## Mus musculus Ajuba (LIM domain-containing protein ajuba) [Q91XC0]

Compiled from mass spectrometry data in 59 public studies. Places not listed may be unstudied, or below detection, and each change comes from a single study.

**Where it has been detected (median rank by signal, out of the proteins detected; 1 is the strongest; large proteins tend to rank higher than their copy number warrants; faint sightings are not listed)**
- neural stem cells: no. 1700 of 6000 (2 studies, 1600 to 1700)
- glomeruli: no. 2300 of 9700 (1 study)
- MH22a cells: no. 1800 of 6300 (1 study)
- embryonic stem cells: no. 2100 of 5200 (19 studies, middle half 1700 to 3000)
- CGR8 cells: no. 2300 of 6000 (1 study)
- E0771 cells: no. 2900 of 6000 (1 study)
- KP-1 cells: no. 2400 of 3600 (1 study)
- pancreatic cancer organoids: no. 2800 of 5100 (1 study)
- gastruloids: no. 3000 of 5500 (1 study)
- pluripotent stem cells: no. 3500 of 7000 (1 study)
- retinal progenitor cells: no. 3100 of 4700 (1 study)
- hepatoma cells: no. 4100 of 8600 (1 study)
- somites: no. 4100 of 7500 (1 study)
- embryo: no. 3600 of 5700 (1 study)
- podocytes: no. 4200 of 7400 (1 study)
- posterior presomitic mesoderm: no. 4300 of 7400 (1 study)
- mIMCD3 cells: no. 3800 of 5500 (1 study)
- glomerulus: no. 4200 of 6300 (3 studies, 2100 to 5100)
- anterior presomitic mesoderm: no. 4600 of 7500 (1 study)
- lung: no. 4300 of 6300 (1 study)
- NIH-3T3 cells: no. 4500 of 6800 (1 study)
- embryonic fibroblasts: no. 4800 of 7700 (3 studies, 3400 to 5600)
- pancreatic cancer cells: no. 4900 of 7100 (1 study)
- kidney glomerulus: no. 5500 of 8800 (1 study)
- C2C12 cells: no. 5000 of 7200 (1 study)
- testis: no. 6400 of 9600 (2 studies, 5700 to 7000)

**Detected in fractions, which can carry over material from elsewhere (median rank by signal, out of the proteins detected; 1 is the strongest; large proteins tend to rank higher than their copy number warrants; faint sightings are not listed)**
- embryonic stem cells, mitotic chromosomes: no. 810 of 3100 (1 study)

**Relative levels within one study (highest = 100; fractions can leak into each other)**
- fractions of neural stem cells: cytosol 100, whole 67, nucleus 28

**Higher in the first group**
- single pre-implantation mouse embryos; FOXO inhibitor vs none, both under mTOR inhibitor for 2 days: 2.4-fold (n=5)
- single pre-implantation mouse embryos; FOXO inhibitor vs none, both under mTOR inhibitor for 5 days: 3.1-fold (n=4)
- mouse C3H10T1/2 cells; Acly shRNA knockdown vs control: 1.6-fold (n=3)
- mouse embryonic stem cells (E14TG2a) differentiated towards epiblast-like cells; 6 h of epiblast-like cell induction vs untreated: 1.7-fold (n=4)
- mouse embryonic stem cells (E14TG2a) differentiated towards epiblast-like cells; 24 h of epiblast-like cell induction vs untreated: 3-fold (n=4)
- mouse embryonic stem cells (E14TG2a) differentiated towards epiblast-like cells; 48 h of epiblast-like cell induction vs untreated: 3.3-fold (n=4)
- mouse embryonic stem cells (E14TG2a) differentiated towards epiblast-like cells; 72 h of epiblast-like cell induction vs untreated: 2.7-fold (n=4)
- mouse E14Tg2a embryonic stem cells; serum/LIF steady state vs 2iL ground state: 1.6-fold (n=3)
- mouse E14Tg2a embryonic stem cells; epiblast-like stem cells (72 h) vs 2iL ground state: 2-fold (n=3)
- mouse E14Tg2a embryonic stem cells; 2iL to serum/LIF for 1 day vs 2iL: 2.4-fold (n=3)
- mouse E14Tg2a embryonic stem cells; 2iL to serum/LIF for 3 days vs 2iL: 1.9-fold (n=3)
- mouse E14Tg2a embryonic stem cells; 2iL to serum/LIF for 7 days vs 2iL: 1.8-fold (n=3)
- epiblast-like cells differentiated for 48 h from mouse J1 embryonic stem cells vs naive mouse J1 embryonic stem cells cultured in 2i/LIF; epiblast-like cells (48 h differentiation) vs naive embryonic stem cells, both wild type: 2.4-fold (n=3)
- cultured mouse keratinocytes co-cultured with dermal fibroblasts; Foxn1 overexpression vs GFP control, both in normoxia: 1.7-fold
- cultured mouse keratinocytes co-cultured with dermal fibroblasts; Foxn1 overexpression vs GFP control, both in hypoxia: 1.6-fold
- quiescent primary lung fibroblasts from mice, grown to confluence in culture; 450 mOsm/l medium vs 350 mOsm/l control, both at 37 °C: 1.5-fold (n=2)
- mouse MBEC4 brain microvascular endothelial cells; low arginine vs normal arginine medium, both with GCN2iB: 1.5-fold (n=3)

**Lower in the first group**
- mouse embryonic fibroblasts with non-phosphorylatable eIF2α (S51A, A/A); 200 nM halofuginone (5 h) vs untreated, in eIF2α A/A cells: 1.5-fold (n=2)
- mouse embryonic stem cell-derived gastruloids; 48 h vs 0 h: 2.8-fold (n=3)
- mouse embryonic stem cell-derived gastruloids; 72 h vs 0 h: 4.1-fold (n=3)
- mouse embryonic stem cell-derived gastruloids; 96 h vs 0 h: 6-fold (n=3)
- mouse embryonic stem cell-derived gastruloids; 120 h vs 0 h: 4.7-fold (n=3)
- mouse Hepa1-6 hepatoma cells; 6-AN/Cys@ZIF-8 (24 h) vs untreated: 1.8-fold (n=4)
- liver of male C57BL/6 mice; NPLC0393 vs no NPLC0393, both with CCl4: 1.5-fold (n=3)
- back skin of adult mice; anti-IL-17RA antibody vs vehicle gel, both with imiquimod: 1.5-fold (n=6)
- sorted male germ cells from mouse testis; zygotene vs leptotene spermatocytes: 3.1-fold (n=3)

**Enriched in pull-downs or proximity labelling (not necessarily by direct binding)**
- anti-FLAG pull-downs from Atg7 knockout mouse embryonic fibroblasts; ATG7(2) pull-down vs empty vector pull-down: 3.2-fold (n=3)
- anti-FLAG pull-downs from Eif4a2-knockout mouse embryonic stem cells; FLAG-Eif4a2 PTC pull-down vs empty FLAG vector: 3.2-fold (n=3)

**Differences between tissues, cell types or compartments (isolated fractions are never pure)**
- Mus musculus; cTECs vs mTECs: 1.5-fold higher (n=3)
- mouse neural stem cells; nucleus vs whole cell input: 2.2-fold lower (n=4)
- mouse neural stem cells; nucleus vs cytosol: 3-fold lower (n=4)

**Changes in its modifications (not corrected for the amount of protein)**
- S115 phosphorylation (Q91XC0): mouse embryonic stem cells grown in SILAC medium; etoposide (0.5 µM, 4 h) vs untreated: 2.1-fold lower (n=2)
- S129 phosphorylation (Q91XC0): mouse embryonic stem cells (E14TG2a) differentiated towards epiblast-like cells; 5 min of epiblast-like cell induction vs untreated: 3-fold higher (n=4)
- S129 phosphorylation (Q91XC0): mouse embryonic stem cells (E14TG2a) differentiated towards epiblast-like cells; 30 min of epiblast-like cell induction vs untreated: 4.7-fold higher (n=4)
- S129 phosphorylation (Q91XC0): mouse embryonic stem cells (E14TG2a) differentiated towards epiblast-like cells; 1 h of epiblast-like cell induction vs untreated: 3.5-fold higher (n=4)
- S129 phosphorylation (Q91XC0): mouse embryonic stem cells (E14TG2a) differentiated towards epiblast-like cells; 6 h of epiblast-like cell induction vs untreated: 4.6-fold higher (n=4)
- S129 phosphorylation (Q91XC0): mouse embryonic stem cells (E14TG2a) differentiated towards epiblast-like cells; 24 h of epiblast-like cell induction vs untreated: 7.1-fold higher (n=4)
- S146 phosphorylation (Q91XC0): mouse embryonic stem cells (E14TG2a) differentiated towards epiblast-like cells; 72 h of epiblast-like cell induction vs untreated: 5.1-fold higher (n=4)
- S147 phosphorylation (Q91XC0): quiescent primary lung fibroblasts from mice, grown to confluence in culture; 450 mOsm/l medium vs 350 mOsm/l control, both at 37 °C: 2-fold higher (n=2)
- S165 phosphorylation (Q91XC0): mouse embryonic stem cells (E14TG2a) differentiated towards epiblast-like cells; 72 h of epiblast-like cell induction vs untreated: quantified only in 72 h (n=4)
- S169 phosphorylation (Q91XC0): mouse embryonic stem cells (E14TG2a) differentiated towards epiblast-like cells; 72 h of epiblast-like cell induction vs untreated: quantified only in 72 h (n=4)
- S185 phosphorylation (Q91XC0): mouse embryonic stem cells grown in SILAC medium; etoposide (0.5 µM, 4 h) vs untreated: 1.5-fold lower (n=2)
- S185 phosphorylation (Q91XC0): mouse NMuMG mammary epithelial cells stably expressing the indicated construct; Fgfr2 lacking exon 18 overexpression vs GFP: 1.6-fold lower (n=4)
- S239 phosphorylation (Q91XC0): mouse embryonic stem cells (E14TG2a) differentiated towards epiblast-like cells; 30 min of epiblast-like cell induction vs untreated: 4.7-fold higher (n=4)
- S239 phosphorylation (Q91XC0): mouse embryonic stem cells (E14TG2a) differentiated towards epiblast-like cells; 6 h of epiblast-like cell induction vs untreated: 3.2-fold higher (n=4)
- S239 phosphorylation (Q91XC0): mouse embryonic stem cells (E14TG2a) differentiated towards epiblast-like cells; 24 h of epiblast-like cell induction vs untreated: 4.9-fold higher (n=4)
- S239 phosphorylation (Q91XC0): mouse embryonic stem cells (E14TG2a) differentiated towards epiblast-like cells; 72 h of epiblast-like cell induction vs untreated: 4.8-fold higher (n=4)
- S246 phosphorylation (Q91XC0): mouse embryonic stem cells (E14TG2a) differentiated towards epiblast-like cells; 30 min of epiblast-like cell induction vs untreated: 12-fold higher (n=4)
- S246 phosphorylation (Q91XC0): mouse embryonic stem cells (E14TG2a) differentiated towards epiblast-like cells; 72 h of epiblast-like cell induction vs untreated: 5.7-fold higher (n=4)
- S246 phosphorylation (Q91XC0): mouse embryonic stem cells grown in SILAC medium; etoposide (0.5 µM, 4 h) vs untreated: 3-fold lower (n=2)
- S272 phosphorylation (Q91XC0): mouse embryonic stem cells (E14TG2a) differentiated towards epiblast-like cells; 24 h of epiblast-like cell induction vs untreated: 5.8-fold higher (n=4)
- S272 phosphorylation (Q91XC0): mouse embryonic stem cells (E14TG2a) differentiated towards epiblast-like cells; 72 h of epiblast-like cell induction vs untreated: 5.2-fold higher (n=4)
- S272 phosphorylation (Q91XC0): quiescent primary lung fibroblasts from mice, grown to confluence in culture; 450 mOsm/l medium vs 350 mOsm/l control, both at 37 °C: 2.3-fold higher (n=2)
- S272 phosphorylation (Q91XC0): quiescent primary lung fibroblasts from mice, grown to confluence in culture; 32 °C vs 37 °C, both in 350 mOsm/l medium: 1.8-fold lower (n=2)
- S272 phosphorylation (Q91XC0): mouse NMuMG mammary epithelial cells stably expressing the indicated construct; Fgfr2 lacking exon 18 fused to Bicc1 vs full-length Fgfr2 fused to Bicc1: 1.9-fold lower (n=3)
- S321 phosphorylation (Q91XC0): mouse embryonic stem cells grown in SILAC medium; etoposide (0.5 µM, 4 h) vs untreated: 2.6-fold lower (n=2)
- S89 phosphorylation (Q91XC0): mouse NMuMG mammary epithelial cells stably expressing the indicated construct; Fgfr2 lacking exon 18 overexpression vs GFP: quantified only in GFP control (n=4)
- S89 phosphorylation (Q91XC0): mouse NMuMG mammary epithelial cells stably expressing the indicated construct; Fgfr2 lacking exon 18 vs full-length Fgfr2: quantified only in Fgfr2-FL (n=4)
- Y213 phosphotyrosine (Q91XC0): mouse NMuMG mammary epithelial cells stably expressing the indicated construct; Fgfr2 lacking exon 18 vs full-length Fgfr2: quantified only in Fgfr2-dE18 (n=3)